LSM6 Sm domain-containing protein in Cavia porcellus [A0A286XSB8]

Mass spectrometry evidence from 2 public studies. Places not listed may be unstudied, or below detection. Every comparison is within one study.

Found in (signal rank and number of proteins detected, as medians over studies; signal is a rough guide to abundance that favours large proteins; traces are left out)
- retina; no. 2500 of 6600 (1 study)
- choroid; no. 2800 of 6700 (1 study)
- sclera; no. 2700 of 6100 (1 study)

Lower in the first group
- aortic constriction plus isoproterenol heart failure vs sham control, in left ventricle free wall of guinea pig hearts: 1.4× (n=4)